Triticum aestivum LOC123179822, methionine S-methyltransferase

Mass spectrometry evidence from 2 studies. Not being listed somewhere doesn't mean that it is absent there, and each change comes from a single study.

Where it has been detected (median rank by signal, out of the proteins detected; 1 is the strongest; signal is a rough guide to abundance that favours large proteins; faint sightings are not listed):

root: #430 of 6100 (1 study)
leaf: #1100 of 4100 (1 study)

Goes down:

drought (20% PEG-6000, 8 days) vs control [leaves of hydroponically grown wheat seedlings (cultivar Leningradskaya 6)]: 1.6-fold (n=3)